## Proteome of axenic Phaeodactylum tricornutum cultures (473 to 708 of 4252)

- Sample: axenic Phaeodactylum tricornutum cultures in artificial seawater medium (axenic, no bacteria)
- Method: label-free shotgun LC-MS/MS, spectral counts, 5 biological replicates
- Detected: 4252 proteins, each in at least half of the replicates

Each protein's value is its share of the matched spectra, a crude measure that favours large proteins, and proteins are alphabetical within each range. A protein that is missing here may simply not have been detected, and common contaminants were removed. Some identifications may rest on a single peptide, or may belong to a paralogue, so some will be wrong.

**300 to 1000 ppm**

| Id | Description |
| --- | --- |
| ADY18531.1 | NADH dehydrogenase subunit 11 (mitochondrion) |
| ANXA1 | Annexin {ECO:0000313 |
| atpD | ATP synthase subunit delta, chloroplastic |
| atpE | ATP synthase epsilon chain, chloroplastic |
| atpF2 | ATP synthase subunit b', chloroplastic |
| atpH | ATP synthase subunit c, chloroplastic |
| CPNE1B | Copine 1 {ECO:0000313 |
| DXS | Precursor of synthase DXS 1-deoxy-d-xylulose-5-phosphate synthase {ECO:0000313 |
| FABB | 3-oxoacyl- |
| FABFA | 3-oxoacyl- |
| FCPB | Fucoxanthin-chlorophyll a-c binding protein B, chloroplastic |
| FTHFS | Fomate-tetrahydrofolate ligase {ECO:0000313 |
| GEL3 | Gelosin/severin like protein {ECO:0000313 |
| GFA1 | Glutamine-fructose-6-phosphate transaminase {ECO:0000313 |
| GLRXC1 | Glutaredoxin {ECO:0000313 |
| GLURS_1 | Glutamate-trna ligase {ECO:0000313 |
| HEMF_1 | Coproporphyrinogen III oxidase {ECO:0000313 |
| LHCF1 | Fucoxanthin-chlorophyll a-c binding protein A, chloroplastic |
| LHCF17 | Predicted protein {ECO:0000313 |
| LHCF5 | Fucoxanthin-chlorophyll a-c binding protein E, chloroplastic |
| LHCR12 | Protein fucoxanthin chlorophyll a/c protein {ECO:0000313 |
| LHL1 | Early light induced protein {ECO:0000313 |
| NDK1 | Nucleoside diphosphate kinase {ECO:0000256 |
| NDK2 | Nucleoside diphosphate kinase {ECO:0000256 |
| PDHA1 | Pyruvate dehydrogenase E1 component subunit alpha {ECO:0000256 |
| PDLDH1 | Lipoamide dehydrogenase {ECO:0000313 |
| PETJ | Cytochrome c6, cytochrome c553 {ECO:0000313 |
| PGAM_4 | Phosphoglycerate mutase {ECO:0000313 |
| Phatr3_draftJ1645.p1 | Peroxidase domain-containing protein {ECO:0000313 |
| Phatr3_draftJ1699.p1 | Predicted protein {ECO:0000313 |
| Phatr3_draftJ552.p1 | Predicted protein {ECO:0000313 |
| Phatr3_draftJ977.p1 | Predicted protein {ECO:0000313 |
| Phatr3_EG00039.p1 |  |
| Phatr3_EG00041.p1 | Nad-dependent epimerase/dehydratase {ECO:0000313 |
| Phatr3_EG00302.p1 |  |
| Phatr3_EG00749.p1 |  |
| Phatr3_EG01174.p1 |  |
| Phatr3_EG01461.p1 |  |
| Phatr3_EG01598.p1 |  |
| Phatr3_EG01773.p1 |  |
| Phatr3_EG01908.p1 |  |
| Phatr3_EG01962.p1 |  |
| Phatr3_EG02037.p1 |  |
| Phatr3_EG02041.p1 |  |
| Phatr3_EG02042.p1 | Predicted protein {ECO:0000313 |
| Phatr3_EG02121.p1 |  |
| Phatr3_EG02207.p1 | Predicted protein {ECO:0000313 |
| Phatr3_EG02283.p1 | Predicted protein {ECO:0000313 |
| Phatr3_EG02335.p1 | Myosin 29 {ECO:0000313 |
| Phatr3_EG02395.p1 | Predicted protein {ECO:0000313 |
| Phatr3_EG02403.p1 |  |
| Phatr3_EG02413.p1 |  |
| Phatr3_EG02462.p1 | Predicted protein {ECO:0000313 |
| Phatr3_EG02477.p1 | 40S ribosomal protein S8 {ECO:0000256 |
| Phatr3_EG02523.p1 | Predicted protein {ECO:0000313 |
| Phatr3_EG02527.p1 | Predicted protein {ECO:0000313 |
| Phatr3_EG02552.p1 | Ribosomal protein L19 {ECO:0000256 |
| Phatr3_J10593.p1 | ATP-dependent Clp protease proteolytic subunit {ECO:0000256 |
| Phatr3_J11022.p1 | Predicted protein {ECO:0000313 |
| Phatr3_J11032.p1 | Predicted protein {ECO:0000313 |
| Phatr3_J11088.p1 | Predicted protein {ECO:0000313 |
| Phatr3_J11204.p1 | Carboxypeptidase {ECO:0000256 |
| Phatr3_J12188.p1 | GrpE protein homolog {ECO:0000256 |
| Phatr3_J12373.p1 | Predicted protein {ECO:0000313 |
| Phatr3_J12411.p1 | Peptidyl-prolyl cis-trans isomerase {ECO:0000256 |
| Phatr3_J12620.p1 | Predicted protein {ECO:0000313 |
| Phatr3_J12737.p1 | Predicted protein {ECO:0000313 |
| Phatr3_J12762.p1 | Predicted protein {ECO:0000313 |
| Phatr3_J13244.p1 | Predicted protein {ECO:0000313 |
| Phatr3_J13587.p1 |  |
| Phatr3_J14064.p1 | Predicted protein {ECO:0000313 |
| Phatr3_J14401.p1 | Isocitrate lyase {ECO:0000256 |
| Phatr3_J14426.p1 | Predicted protein {ECO:0000313 |
| Phatr3_J14518.p1 | Predicted protein {ECO:0000313 |
| Phatr3_J14715.p1 | Predicted protein {ECO:0000313 |
| Phatr3_J15180.p1 |  |
| Phatr3_J15186.p1 | Alanine--tRNA ligase {ECO:0000256 |
| Phatr3_J15844.p1 | Predicted protein {ECO:0000313 |
| Phatr3_J16334.p1 | Predicted protein {ECO:0000313 |
| Phatr3_J17519.p1 | Predicted protein {ECO:0000313 |
| Phatr3_J18087.p1 | Adenylosuccinate lyase {ECO:0000256 |
| Phatr3_J18228.p1 | Triosephosphate isomerase {ECO:0000256 |
| Phatr3_J18398.p1 | Predicted protein {ECO:0000313 |
| Phatr3_J18559.p1 | 40S ribosomal protein S6 {ECO:0000256 |
| Phatr3_J18579.p1 | Predicted protein {ECO:0000313 |
| Phatr3_J19000.p1 | Farnesyltranstransferase {ECO:0000313 |
| Phatr3_J19025.p1 | Predicted protein {ECO:0000313 |
| Phatr3_J19324.p1 | Predicted protein {ECO:0000313 |
| Phatr3_J19552.p1 | Predicted protein {ECO:0000313 |
| Phatr3_J21030.p1 | Predicted protein {ECO:0000313 |
| Phatr3_J21430.p1 | Predicted protein {ECO:0000313 |
| Phatr3_J21485.p1 |  |
| Phatr3_J21659.p1 | Predicted protein {ECO:0000313 |
| Phatr3_J22974.p1 | Acetyl-coenzyme A synthetase {ECO:0000256 |
| Phatr3_J24119.p1 | Fucoxanthin chlorophyll a/c protein, deviant {ECO:0000313 |
| Phatr3_J26256.p1 | Adenylosuccinate synthetase {ECO:0000255 |
| Phatr3_J26346.p1 | Predicted protein {ECO:0000313 |
| Phatr3_J26382.p1 | Predicted protein {ECO:0000313 |
| Phatr3_J26515.p1 | Predicted protein {ECO:0000313 |
| Phatr3_J27709.p1 | Predicted protein {ECO:0000313 |
| Phatr3_J2819.p1 | Predicted protein {ECO:0000313 |
| Phatr3_J29177.p1 | Predicted protein {ECO:0000313 |
| Phatr3_J29217.p1 | Predicted protein {ECO:0000313 |
| Phatr3_J29340.p1 |  |
| Phatr3_J30394.p1 | Predicted protein {ECO:0000313 |
| Phatr3_J30436.p1 |  |
| Phatr3_J30466.p1 | Predicted protein {ECO:0000313 |
| Phatr3_J31073.p1 | Predicted protein {ECO:0000313 |
| Phatr3_J31367.p1 | Predicted protein {ECO:0000313 |
| Phatr3_J31544.p1 | Predicted protein {ECO:0000313 |
| Phatr3_J32071.p1 | Predicted protein {ECO:0000313 |
| Phatr3_J32113.p1 | Predicted protein {ECO:0000313 |
| Phatr3_J32261.p1 | Predicted protein {ECO:0000313 |
| Phatr3_J33493.p1 | Predicted protein {ECO:0000313 |
| Phatr3_J34120.p1 | Predicted protein {ECO:0000313 |
| Phatr3_J34493.p1 | Predicted protein {ECO:0000313 |
| Phatr3_J34526.p1 | Predicted protein {ECO:0000313 |
| Phatr3_J34582.p1 | Predicted protein {ECO:0000313 |
| Phatr3_J34933.p1 | Peptidyl-prolyl cis-trans isomerase {ECO:0000256 |
| Phatr3_J34965.p1 | Predicted protein {ECO:0000313 |
| Phatr3_J35396.p1 | Predicted protein {ECO:0000313 |
| Phatr3_J35516.p1 | Predicted protein {ECO:0000313 |
| Phatr3_J35556.p1 | Predicted protein {ECO:0000313 |
| Phatr3_J35949.p1 | Predicted protein {ECO:0000313 |
| Phatr3_J36226.p1 | 60S ribosomal protein L18a {ECO:0000256 |
| Phatr3_J36913.p1 | Predicted protein {ECO:0000313 |
| Phatr3_J37067.p1 | Obg-like ATPase 1 {ECO:0000256 |
| Phatr3_J37131.p1 | Predicted protein {ECO:0000313 |
| Phatr3_J38534.p1 | Predicted protein {ECO:0000313 |
| Phatr3_J3969.p1 | Predicted protein {ECO:0000313 |
| Phatr3_J4014.p1 | Predicted protein {ECO:0000313 |
| Phatr3_J41038.p1 | Predicted protein {ECO:0000313 |
| Phatr3_J41511.p1 | Predicted protein {ECO:0000313 |
| Phatr3_J41522.p1 | Predicted protein {ECO:0000313 |
| Phatr3_J41790.p1 | Predicted protein {ECO:0000313 |
| Phatr3_J41857.p1 | Predicted protein {ECO:0000313 |
| Phatr3_J42307.p1 |  |
| Phatr3_J42504.p1 | Predicted protein {ECO:0000313 |
| Phatr3_J42659.p1 | Predicted protein {ECO:0000313 |
| Phatr3_J42673.p1 |  |
| Phatr3_J42689.p1 | Predicted protein {ECO:0000313 |
| Phatr3_J42712.p1 | Predicted protein {ECO:0000313 |
| Phatr3_J42786.p1 | Predicted protein {ECO:0000313 |
| Phatr3_J42788.p1 | Predicted protein {ECO:0000313 |
| Phatr3_J42903.p1 | Predicted protein {ECO:0000313 |
| Phatr3_J43123.p1 | Predicted protein {ECO:0000313 |
| Phatr3_J43726.p1 | Predicted protein {ECO:0000313 |
| Phatr3_J43763.p1 | Predicted protein {ECO:0000313 |
| Phatr3_J43945.p1 | Predicted protein {ECO:0000313 |
| Phatr3_J44297.p1 | Predicted protein {ECO:0000313 |
| Phatr3_J44382.p1 | ATP-dependent Clp protease proteolytic subunit {ECO:0000256 |
| Phatr3_J44423.p1 | Predicted protein {ECO:0000313 |
| Phatr3_J44484.p1 | Predicted protein {ECO:0000313 |
| Phatr3_J44639.p1 | Predicted protein {ECO:0000313 |
| Phatr3_J44651.p1 | Predicted protein {ECO:0000313 |
| Phatr3_J44770.p1 | Predicted protein {ECO:0000313 |
| Phatr3_J45068.p1 | Predicted protein {ECO:0000313 |
| Phatr3_J45120.p1 | Predicted protein {ECO:0000313 |
| Phatr3_J45122.p1 | Predicted protein {ECO:0000313 |
| Phatr3_J45515.p1 | Predicted protein {ECO:0000313 |
| Phatr3_J45580.p1 | Coronin {ECO:0000256 |
| Phatr3_J45813.p1 | Predicted protein {ECO:0000313 |
| Phatr3_J45918.p1 | Predicted protein {ECO:0000313 |
| Phatr3_J46078.p1 | Predicted protein {ECO:0000313 |
| Phatr3_J46187.p1 | Predicted protein {ECO:0000313 |
| Phatr3_J46248.p1 | Predicted protein {ECO:0000313 |
| Phatr3_J46484.p1 | Predicted protein {ECO:0000313 |
| Phatr3_J46529.p1 | Predicted protein {ECO:0000313 |
| Phatr3_J46766.p1 | Predicted protein {ECO:0000313 |
| Phatr3_J46790.p1 | Predicted protein {ECO:0000313 |
| Phatr3_J46917.p1 | Predicted protein {ECO:0000313 |
| Phatr3_J47067.p1 | Predicted protein {ECO:0000313 |
| Phatr3_J47215.p1 | Predicted protein {ECO:0000313 |
| Phatr3_J47461.p1 | Predicted protein {ECO:0000313 |
| Phatr3_J47589.p1 | Predicted protein {ECO:0000313 |
| Phatr3_J47612.p1 | Predicted protein {ECO:0000313 |
| Phatr3_J47649.p1 | Predicted protein {ECO:0000313 |
| Phatr3_J47667.p1 | Predicted protein {ECO:0000313 |
| Phatr3_J47962.p1 | Predicted protein {ECO:0000313 |
| Phatr3_J47994.p1 |  |
| Phatr3_J48121.p1 | Predicted protein {ECO:0000313 |
| Phatr3_J48250.p1 | Predicted protein {ECO:0000313 |
| Phatr3_J48573.p1 | Predicted protein {ECO:0000313 |
| Phatr3_J48767.p1 | Predicted protein {ECO:0000313 |
| Phatr3_J48879.p1 | Predicted protein {ECO:0000313 |
| Phatr3_J48895.p1 | Predicted protein {ECO:0000313 |
| Phatr3_J48920.p1 | Predicted protein {ECO:0000313 |
| Phatr3_J48946.p1 | 2-hydroxyacid dehydrogenase {ECO:0000313 |
| Phatr3_J49120.p1 | Predicted protein {ECO:0000313 |
| Phatr3_J49377.p1 | Predicted protein {ECO:0000313 |
| Phatr3_J49957.p1 | Predicted protein {ECO:0000313 |
| Phatr3_J50175.p1 | Predicted protein {ECO:0000313 |
| Phatr3_J50191.p1 | Predicted protein {ECO:0000313 |
| Phatr3_J50240.p1 | Predicted protein {ECO:0000313 |
| Phatr3_J50245.p1 | Predicted protein {ECO:0000313 |
| Phatr3_J50366.p1 | Predicted protein {ECO:0000313 |
| Phatr3_J50476.p1 | Predicted protein {ECO:0000313 |
| Phatr3_J50738.p1 | Triosephosphate isomerase {ECO:0000256 |
| Phatr3_J51026.p1 | Histone deacetylase {ECO:0000256 |
| Phatr3_J51058.p1 | Predicted protein {ECO:0000313 |
| Phatr3_J51066.p1 | Predicted protein {ECO:0000313 |
| Phatr3_J51242.p1 | Predicted protein {ECO:0000313 |
| Phatr3_J51541.p1 | Methionine-dependent methyltransferase {ECO:0000313 |
| Phatr3_J55126.p1 | PFP pyrophosphate dependent phosphofructokinase {ECO:0000313 |
| Phatr3_J55192.p1 | Hydratase enyol-coa hydratase {ECO:0000313 |
| Phatr3_J55198.p1 |  |
| Phatr3_J6062.p1 | Predicted protein {ECO:0000313 |
| Phatr3_J6847.p1 | Predicted protein {ECO:0000313 |
| Phatr3_J7664.p1 | Predicted protein {ECO:0000313 |
| Phatr3_J8044.p1 | Peptidyl-prolyl cis-trans isomerase {ECO:0000256 |
| Phatr3_J9400.p1 | Peptidyl-prolyl cis-trans isomerase {ECO:0000256 |
| PK4B | Pyruvate kinase {ECO:0000256 |
| PK6 | Pyruvate kinase {ECO:0000256 |
| PMM1 | Phosphomannomutase {ECO:0000256 |
| psb28 | Photosystem II reaction center Psb28 protein |
| psbA | Photosystem II protein D1 |
| RABGDI | Predicted protein {ECO:0000313 |
| RAN1 | Predicted protein {ECO:0000313 |
| rpl1 | Large ribosomal subunit protein uL1c |
| rpl14 | Large ribosomal subunit protein uL14c |
| RPL2 | Predicted protein {ECO:0000313 |
| rpl3 | Large ribosomal subunit protein uL3c |
| rpl4 | Large ribosomal subunit protein uL4c |
| RPN1 | Regulatory proteasome non-atpase subunit 1 {ECO:0000313 |
| rps13 | Small ribosomal subunit protein uS13c |
| rps3 | Small ribosomal subunit protein uS3c |
| rps6 | Small ribosomal subunit protein bS6c |
| rps7 | Small ribosomal subunit protein uS7c |
| SAD | Predicted protein {ECO:0000313 |
| SAR1A | Predicted protein {ECO:0000313 |
| SCS-ALPHA | Ligase succinate-coa ligase {ECO:0000313 |
| SEC4 | Predicted protein {ECO:0000313 |
| secA | Protein translocase subunit SecA |
| SMP1 | Metalloprotease {ECO:0000313 |
| TRX-Y | Thioredoxin y {ECO:0000313 |
| YP_874419.1 | iron-sulfur cluster formation ABC transporter (chloroplast) |